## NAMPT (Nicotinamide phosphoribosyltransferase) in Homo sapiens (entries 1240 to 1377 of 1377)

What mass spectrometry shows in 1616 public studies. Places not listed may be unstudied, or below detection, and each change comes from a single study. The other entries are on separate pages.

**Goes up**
- stage T1 grade 2-3 vs stage Ta grade 1 tumours — urothelial bladder cancer tissue from patients — 2.2-fold (n=6)
- stage T2-T3 grade 3 vs stage Ta grade 1 tumours — urothelial bladder cancer tissue from patients — 3.1-fold (n=6)
- CKD stage 3 vs healthy controls — urine of adult people — 4.8-fold (n=6)
- reconditioning with whole blood vs decellularized — tissue-engineered human veins — 3.9-fold (n=15)
- MS chronic inactive lesion vs control white matter — laser-microdissected formalin-fixed post-mortem human brain tissue — 2.6-fold (n=3)
- miR-141 overexpression vs scrambled control — human WPMY-1 prostate stromal cells — 1.6-fold (n=3)

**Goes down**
- osteogenic induction for 14 days vs growth medium (day 0), control shRNA cells — human ASC/TERT1 adipose-derived mesenchymal stem cells carrying a control shRNA vector — 1.6-fold (n=3)
- cortical organoids (BrainPhys medium) vs undifferentiated iPSCs — 10-week cortical organoids differentiated from human induced pluripotent stem cells vs human induced pluripotent stem cells (UCLiOO017-A-1 line) — 2.1-fold (n=3)
- STM METTL3 inhibitor vs DMSO — cultured human cells — 1.7-fold (n=4)
- 14 days of differentiation (PBS) vs undifferentiated — human neural stem cells differentiated in culture for 14 days vs human neural stem cells in culture — 1.6-fold (n=3)
- 30 days of differentiation vs undifferentiated stem cells — human neocortex-derived neuroepithelial stem cell cultures — 2.6-fold (n=3)
- 60 days of differentiation vs undifferentiated stem cells — human neocortex-derived neuroepithelial stem cell cultures — 2.4-fold (n=3)
- 90 days of differentiation vs undifferentiated stem cells — human neocortex-derived neuroepithelial stem cell cultures — 1.9-fold (n=3)
- 120 days of differentiation vs undifferentiated stem cells — human neocortex-derived neuroepithelial stem cell cultures — 1.8-fold (n=2)
- active eosinophilic esophagitis vs controls without active disease — esophageal biopsies from people — 1.6-fold (n=15)
- Barrett's esophagus vs normal esophagus — esophageal biopsies from humans — 2.9-fold (n=5)
- non-peripartum cardiomyopathy vs healthy donors — left ventricular myocardium of adult women — 1.5-fold (n=4)
- chronic heat stress 39 °C for 4 days vs 37 °C, wild type — human HEK293T cells — 1.6-fold (n=3)
- cPDS vs untreated — human HEK293T cells — 1.7-fold (n=5)
- IQGAP1 knockout vs parental — human HFE145 gastric epithelial cells — 2.5-fold (n=4)
- MG132 (from 2 h after infection) vs no MG132, in vaccinia virus infection at 12 h — human HFFF-TERT fibroblasts — 1.3-fold (n=3)
- ionizing radiation-induced senescence vs proliferating cells — human hTERT RPE-1 retinal pigment epithelial cells — 1.6-fold (n=4)
- Ngn2-induced neurons (18 days) vs hiPSCs — human hiPSC-derived Ngn2-induced neurons vs human hiPSCs — 2.2-fold (n=2)
- day 2 vs day 0 of neuronal differentiation — H9 human embryonic stem cells differentiating into induced neurons by NGN2 induction — 1.5-fold (n=2)
- day 4 vs day 0 of neuronal differentiation — H9 human embryonic stem cells differentiating into induced neurons by NGN2 induction — 1.3-fold (n=2)
- day 6 vs day 0 of neuronal differentiation — H9 human embryonic stem cells differentiating into induced neurons by NGN2 induction — 1.5-fold (n=2)
- day 8 vs day 0 of neuronal differentiation — H9 human embryonic stem cells differentiating into induced neurons by NGN2 induction — 1.5-fold (n=2); this study has 2 more such comparisons
- 9 days of differentiation vs undifferentiated iPSCs — human iPSC-derived NGN2-induced glial-free excitatory neurons (igNeurons) differentiated from iPSCs — 1.6-fold (n=3)
- day 40 neurons vs undifferentiated iPSCs — human iPSC-derived NGN2-induced glial-free excitatory neurons (igNeurons) differentiated from iPSCs — 1.6-fold (n=3)
- day 14 of neuronal induction vs undifferentiated iPSCs — human iPSC-derived cells carrying doxycycline-inducible NGN2, cultured feeder-free — 1.8-fold (n=3)
- day 60 vs day 5 of maturation, wild type — human iPSC-derived cardiomyocytes — 2-fold (n=3)
- day 60 vs day 5 of maturation, cTnC D65A mutant — human iPSC-derived cardiomyocytes — 3.5-fold (n=3)
- passage 0 vs day 17 of differentiation — human induced pluripotent stem cells differentiated into keratinocytes in culture — 1.8-fold (n=5)
- day 14 of neuronal differentiation vs undifferentiated iPSCs — human KOLF2.1J iPSCs differentiated into neurons in culture — 1.8-fold (n=5)
- day 21 of neuronal differentiation vs undifferentiated iPSCs — human KOLF2.1J iPSCs differentiated into neurons in culture — 2.1-fold (n=5)
- day 28 of neuronal differentiation vs undifferentiated iPSCs — human KOLF2.1J iPSCs differentiated into neurons in culture — 2.1-fold (n=5)
- day 3 vs day 0 of doxycycline-induced NGN3 differentiation — human NGN3-inducible iPSC-derived neurons (NGN3m line) differentiated in culture — 1.6-fold (n=3)
- day 5 vs day 0 of doxycycline-induced NGN3 differentiation — human NGN3-inducible iPSC-derived neurons (NGN3m line) differentiated in culture — 2.8-fold (n=3)
- day 5 vs day 3 of doxycycline-induced NGN3 differentiation — human NGN3-inducible iPSC-derived neurons (NGN3m line) differentiated in culture — 1.8-fold (n=3)
- day 11 of differentiation vs day 0 iPSCs — human Ff-I01 iPSCs differentiated into hepatocyte-like cells in 2D culture — 1.9-fold (n=3)
- day 13 of differentiation vs day 0 iPSCs — human Ff-I01 iPSCs differentiated into hepatocyte-like cells in 2D culture — 2.5-fold (n=3)
- day 17 of differentiation vs day 0 iPSCs — human Ff-I01 iPSCs differentiated into hepatocyte-like cells in 2D culture — 2-fold (n=2)
- imatinib-resistant ImR vs parental K562, both drug-free — human K562 chronic myeloid leukemia cells and their imatinib-resistant derivative ImR — 1.4-fold (n=4)
- day 15 of differentiation vs day 0, wild type — human LUHMES cells differentiated towards neurons in culture — 1.5-fold (n=3)
- large cell neuroendocrine carcinoma vs adenocarcinoma — early-stage non-small cell lung cancer tumours — 1.5-fold (n=10)
- M2a vs M1 polarization, both in 2D culture — human macrophages cultured on type I collagen — 3-fold (n=2)
- M2a vs M1 polarization, both in 3D collagen gel — human macrophages cultured on type I collagen — 3.7-fold (n=2)
- actinomycin D (18 h) vs untreated — human MDA-MB-231 breast cancer cells — 1.6-fold (n=5)
- formalin-fixed paraffin-embedded vs fresh frozen preservation — WHO grade I meningioma tumour tissue from patients — 1.6-fold (n=8)
- baicalein vs control, both stimulated with TGF-β1 — human MRC-5 lung fibroblast cells — 1.7-fold (n=3)
- ALKAL2 with lorlatinib vs ALKAL2 alone, 24 h — human NB1 neuroblastoma cells — 1.6-fold (n=2)
- neural progenitor cells vs pluripotent stem cells — neural progenitor cells differentiated from human induced pluripotent stem cells vs human induced pluripotent stem cells — 2.7-fold (n=6)
- day 8 vs day 0 of neuronal induction, 3D culture — human ReNcell neural stem cells differentiated into neurons — 1.4-fold (n=2)
- day 18 vs day 0 of neuronal induction, 3D culture — human ReNcell neural stem cells differentiated into neurons — 1.7-fold (n=2)
- HFrEF with right ventricular dysfunction vs non-failing donor hearts — right ventricular myocardium of human hearts — 1.7-fold (n=10)
- palbociclib alone (enlarged) vs palbociclib plus Torin1 for 6 days — human RPE1 cells arrested in G1 with palbociclib — 1.5-fold (n=3)
- abrocitinib 4 weeks vs before treatment, lesional skin — skin tape strips from adults with moderate-to-severe atopic dermatitis, abrocitinib arm — 1.5-fold (n=11)
- leiomyosarcoma vs undifferentiated pleomorphic sarcoma — formalin-fixed paraffin-embedded soft tissue sarcoma tumours from patients — 1.7-fold (n=10)
- synovial sarcoma vs undifferentiated pleomorphic sarcoma — formalin-fixed paraffin-embedded soft tissue sarcoma tumours from patients — 2.1-fold (n=8)
- MZ1-resistant vs parental — human SUM159 breast cancer cells — 1.8-fold (n=4)
- SW620 vs SW480 cells — human SW620 colorectal adenocarcinoma cells vs human SW480 colorectal adenocarcinoma cells — 1.5-fold (n=3)
- H2O2 (60 min) vs untreated — chromatin fraction of human U2OS cells — 2-fold (n=4)
- RAD23B siRNA vs non-targeting control siRNA, in etoposide-induced senescent cells — human WI-38 fibroblasts made senescent by etoposide treatment — 1.4-fold (n=4)

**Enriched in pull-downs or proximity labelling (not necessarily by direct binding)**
- HA-calnexin pull-down vs HA tag alone, mock-infected — anti-HA pull-downs from human A549 cells constitutively expressing HA-tagged proteins — 31-fold (n=4)
- HA-SARS-CoV-2 ORF3 pull-down vs control pull-down — anti-HA pull-downs from human A549 cells expressing HA-tagged viral proteins — 2.7-fold (n=4)
- NCAP-GFP-His pull-down vs GFP-His alone, both untreated — anti-His pull-downs from human A549 lung carcinoma cells transfected with GFP-His-tagged constructs — 3.1-fold (n=3)
- FLAG-Usp25 pull-down vs FLAG tag alone, mock infected — anti-FLAG pull-downs from human A549 cells — 2.3-fold (n=3)
- FLAG-Usp25 pull-down vs FLAG tag alone, both infected with influenza A H1N1pdm virus — anti-FLAG pull-downs from human A549 cells — 2.7-fold (n=3)
- PLIN1-APEX2 labeling vs negative control without H2O2, both with forskolin — neutravidin pull-downs of biotinylated proteins from human adipocytes differentiated in culture from adipose-derived progenitor cells — quantified only in PLIN1 Fsk (n=3)
- NDUFA9 pull-down vs mitochondrial-targeted control, empty vector, DMSO — streptavidin pull-downs of mitochondrial fractions from human cultured cells expressing TurboID (BF) fusions — 2.9-fold (n=3)
- ATP5A pull-down vs mitochondrial-targeted control, empty vector, DMSO — streptavidin pull-downs of mitochondrial fractions from human cultured cells expressing TurboID (BF) fusions — 2.1-fold (n=3)
- FAME immunoprecipitation vs negative control immunoprecipitation — immunoprecipitates from human HEK293 cells expressing mouse FAME — 3-fold (n=6)
- HA-CCDC127 pull-down vs mock, both in FAM136A knockout cells — anti-HA immunoprecipitates from human HEK293 Flp-In T-REx FAM136A knockout cells grown on glucose — 2.4-fold (n=4)
- Halo-SAP25 del21-40 pull-down vs Halo alone — Halo-tag affinity purifications from transiently transfected human 293T cells — quantified only in SAP25 del21-40 (n=3)
- TwinStrep-AMPK alpha1 pull-down vs vector control pull-down — Strep affinity pull-downs from human HEK293T cells — 3.9-fold (n=3)
- BirA*-LSD1 pull-down vs BirA*-NLS — streptavidin pull-downs from human HEK293T cells transiently expressing BirA* fusion proteins — 2.3-fold (n=3)
- BirA*-PHF21A pull-down vs BirA*-NLS — streptavidin pull-downs from human HEK293T cells transiently expressing BirA* fusion proteins — 2.8-fold (n=3)
- anti-FLAG pull-down of cytoplasmic (NES) 3xFLAG-RIPK2 vs IgG control pull-down — immunoprecipitates from RIPK2-knockout human HEK293T cells transfected with RIPK2 constructs — quantified only in NES RIPK2-FLAG (n=4)
- APEX2-SEC13 vs APEX2 alone, in parental cells — human 293T cells expressing APEX2 alone or APEX2-tagged ER exit site components — quantified only in PAR SEC13 (n=4)
- APEX2-SEC12 vs APEX2 alone, in TECPR2 mutant cells — human 293T cells expressing APEX2 alone or APEX2-tagged ER exit site components — 2.7-fold (n=4)
- APEX2-SEC13 vs APEX2 alone, in TECPR2 mutant cells — human 293T cells expressing APEX2 alone or APEX2-tagged ER exit site components — 3.2-fold (n=4)
- APEX2-SEC16A vs APEX2 alone, in TECPR2 mutant cells — human 293T cells expressing APEX2 alone or APEX2-tagged ER exit site components — 2.4-fold (n=4); this study has 2 more such comparisons
- FAM134C homodimer pull-down vs Venus fragments alone — anti-GFP pull-downs from human HEK293T cells transiently expressing split-Venus fragments — 2.8-fold (n=3)
- FAM134B BiCAP pull-down vs control vector pull-down, both with Torin 1 — anti-GFP BiCAP pull-downs from human HEK293T cells co-expressing V1 and V2 constructs — 2.3-fold (n=3)
- TOMM22-FLAG pull-down vs empty vector pull-down — anti-FLAG pull-downs from mitochondria of human HEK293T cells — 2.9-fold (n=4)
- PRICKLE2 miniTurboID vs miniTurboID alone — streptavidin pull-downs of biotinylated proteins from human HEK293 T-REx cells expressing miniTurboID-V5 — 3.1-fold (n=5)
- CCDC88A-ALK pull-down vs empty vector pull-down — affinity purifications from immortalized normal human astrocytes — 3.7-fold (n=3)
- BLK-miniTurbo pull-down vs GFP-miniTurbo, both DMSO — streptavidin pull-downs of miniTurbo proximity labelling in human KBM7 cells — 2.3-fold (n=3)
- ISG15 pull-down in wild-type vs UBE2L6 (UBC8) knockout cells — anti-ISG15 immunoprecipitates from human MDA-MB-231 breast cancer cells — quantified only in wild type (n=2)
- STAT1-TurboID vs TurboID-GFP, both with IFN-α2 for 120 min — streptavidin pull-downs of biotinylated proteins from human MRC-5/hTERT lung fibroblasts expressing TurboID fusions — 3.7-fold (n=3)
- anti-PCGF6 pull-down vs rabbit IgG, DMSO-treated cells — RIME pull-downs from human OCI-Ly7 lymphoma cells — 2.1-fold (n=4)
- StcE E447D pull-down vs unenriched lysate — StcE E447D mucin pull-downs from human OVCAR-3 ovarian cancer cell lysate vs human OVCAR-3 ovarian cancer cell lysate — 19-fold (n=3)
- HSP27 immunoprecipitation vs beads-only control — anti-HSP27 immunoprecipitations from human PC-3 prostate cancer cells — 2.5-fold (n=3)
- HA-FLAG-CCNF pull-down vs HA-FLAG-TBC1D7 pull-down — anti-HA pull-downs from human SH-SY5Y cells stably expressing HA-FLAG-tagged proteins — 7.2-fold (n=3)
- biotin-labelled surface pull-down vs no-biotin control — surface-biotinylated proteins from human U-87 MG glioblastoma cells — 20-fold (n=3)

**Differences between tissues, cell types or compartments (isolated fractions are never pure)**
- primary adipocytes vs stromal vascular fraction — Homo sapiens — 1.7-fold lower (n=7)
- EV-rich SEC fraction vs bulk protein SEC fraction — Homo sapiens ascites — 4.9-fold higher (n=12)
- immune-enriched vs tumor-enriched cellular neighborhood — archival FFPE triple-negative breast cancer tissue, laser-microdissected cellular neighborhoods — 1.6-fold higher (n=4)
- P1 subpopulation vs unfractionated bulk sEVs — Homo sapiens cardiac progenitor cells extracellular vesicles — 1.9-fold lower (n=4)
- nucleus vs cytosol, resting cells — Homo sapiens CD4+ T cells — 5.9-fold lower (n=3)
- membrane/organelle fraction vs cytosol, resting cells — Homo sapiens CD4+ T cells — 3.9-fold lower (n=3)
- nucleus vs cytoplasm in mock-infected cells — Homo sapiens cultured cells — 8.3-fold lower (n=4)
- FOXJ1-positive vs FOXJ1-negative epithelium — laser-microdissected epithelial cells from human fallopian tube lesions and high-grade serous carcinoma — 1.7-fold lower (n=25)
- fibroblasts vs embryonic stem cells — Homo sapiens — 2.5-fold lower (n=3)
- fibroblasts vs iPSCs — Homo sapiens — 1.4-fold higher (n=3)
- nuclear vs cytoplasmic fraction, mock-infected — Homo sapiens foreskin fibroblasts — 16-fold lower (n=3)
- tumor cell regions vs cancer-associated fibroblast regions — Homo sapiens — 2.6-fold lower (n=3)
- red HAVOC partition vs bulk section — FFPE IDH-wild-type glioblastoma tissue sections — 2.7-fold lower (n=3)
- yellow vs red HAVOC partition — FFPE IDH-wild-type glioblastoma tissue sections — 2.1-fold higher (n=3)
- nuclear fraction vs cytoplasmic fraction — Homo sapiens HEK293F cells — 6-fold lower (n=4)
- microsomes vs cell lysate — human HEK293T cells expressing cleavable epitope-tagged REEP5 — 1.5-fold lower (n=3)
- microsomes vs cell lysate — human HEK293T cells expressing cleavable epitope-tagged SEC61b — 1.4-fold lower (n=3)
- hepatic stellate cells vs hepatocytes — Homo sapiens — 6.7-fold lower (n=3)
- HT-29 cells vs iPSCs — Homo sapiens — 1.6-fold higher (n=3)
- HUVECs vs iPSCs — Homo sapiens — 7.8-fold higher (n=3)
- KURAMOCHI vs OVSAHO cells — Homo sapiens — 2-fold lower (n=6)
- KURAMOCHI vs CAOV3 cells — Homo sapiens — 2.2-fold lower (n=6)
- low-density vs normal-density neutrophils, both from G-CSF-treated donors — Homo sapiens — 12-fold lower (n=6)
- low-density vs normal-density neutrophils, both after surgery — Homo sapiens — 6.4-fold lower (n=4)
- MoVes vs small EVs — extracellular vesicles from human MDA-MB-231 breast cancer cells — 2.5-fold lower (n=3)
- nucleus vs whole cell input — human neural stem cells — 4.6-fold lower (n=4)
- nucleus vs cytosol — human neural stem cells — 5.1-fold lower (n=4)
- RKO cells vs iPSCs — Homo sapiens — 1.8-fold higher (n=3)
- SCC-25 cells vs HSC-6 cells — Homo sapiens — 6.7-fold higher (n=3)
- type II vs type I fibers, before training — Homo sapiens skeletal muscle — 1.6-fold higher (n=12)
- fast-twitch vs slow-twitch fibers, before training — Homo sapiens skeletal muscle fibers — 1.7-fold higher (n=5)
- small extracellular vesicles vs cell lysate — human SW480 colorectal cancer cells — 1.8-fold higher (n=3)
- large extracellular vesicles vs cell lysate — human SW480 colorectal cancer cells — 1.8-fold higher (n=3)
- small membrane-bound remnants vs cell lysate — human SW480 colorectal cancer cells — 3.1-fold higher (n=3)
- small extracellular vesicles vs cell lysate — human SW620 colorectal cancer cells — 2-fold lower (n=3)
- fibroblast-like synoviocytes vs mesenchymal stromal cells — Homo sapiens — 3.4-fold higher (n=5)
- type 2 vs type 1 fibres, before training — Homo sapiens — 1.5-fold higher (n=4)
- whole adipose tissue vs stromal vascular fraction — Homo sapiens — 1.6-fold lower (n=7)
- white matter vs cortex in control brain — laser-microdissected formalin-fixed post-mortem human brain tissue — 1.8-fold higher (n=3)

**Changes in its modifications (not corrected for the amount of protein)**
- K469 acetylation (P43490): HDAC3 knockout with catalytically inactive HDAC3 vs wild type — human HAP1 cells — 1.3-fold lower (n=3)
- K48 acetylation (P43490): MS-275 (3 µM, 24 h) vs untreated — human HAP1 cells — 1.5-fold higher (n=3)
- S314 phosphorylation (P43490): 10% serum (10 min) vs untreated — human MIA PaCa-2 cells — 2.4-fold higher (n=4)
- S472 phosphorylation (P43490): 2 µM rosiglitazone vs solvent control — differentiated human SGBS adipocytes at day 12 — quantified only in rosiglitazone (n=4)